== Fjoh_1216, Aspartate kinase in Flavobacterium johnsoniae ==

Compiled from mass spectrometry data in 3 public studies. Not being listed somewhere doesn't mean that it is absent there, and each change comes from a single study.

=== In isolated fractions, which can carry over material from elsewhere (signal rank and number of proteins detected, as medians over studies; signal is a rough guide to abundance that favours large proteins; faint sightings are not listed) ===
  cultured cells, membranes; #280 of 1600 (1 study)
  cultured cells, outer membrane; #410 of 1800 (1 study)
  cultured cells, soluble fraction; #630 of 2400 (1 study)